Title: HEL-S-78p (Epididymis secretory sperm binding protein Li 78p), Homo sapiens [V9HVY1]

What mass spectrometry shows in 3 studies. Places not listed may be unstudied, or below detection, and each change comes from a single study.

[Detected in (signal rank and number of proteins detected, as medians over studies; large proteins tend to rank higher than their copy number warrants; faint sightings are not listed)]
- vagina (microbial community with Homo sapiens); rank 240 of 520 (1 study)

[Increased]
- human induced pluripotent stem cells undergoing hepatogenic differentiation | day 12 of hepatogenic differentiation vs day 0 undifferentiated | 12× (n=4)
- human induced pluripotent stem cells undergoing hepatogenic differentiation | day 12 of HC3X differentiation vs day 0 undifferentiated | 40× (n=4)
- human induced pluripotent stem cells undergoing hepatogenic differentiation | day 20 of HC3X differentiation vs day 0 undifferentiated | 21× (n=4)

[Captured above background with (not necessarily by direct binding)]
- streptavidin pull-downs of cell-surface proximity-labelled human MEL562 melanoma cells | TLR7 probe vs IgG control | 17× (n=3)